**Macaca fascicularis PREPL, Prolyl endopeptidase-like**

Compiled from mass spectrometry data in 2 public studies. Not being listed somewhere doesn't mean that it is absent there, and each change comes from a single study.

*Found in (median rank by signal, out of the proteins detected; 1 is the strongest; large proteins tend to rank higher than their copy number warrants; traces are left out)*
- spinal cord	no. 600 of 5200 (1 study)
- cerebral cortex	no. 960 of 5300 (1 study)

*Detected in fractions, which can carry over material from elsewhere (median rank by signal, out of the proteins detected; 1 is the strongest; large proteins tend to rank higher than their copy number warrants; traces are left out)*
- cerebral cortex, synaptosomes	no. 1200 of 7900 (1 study)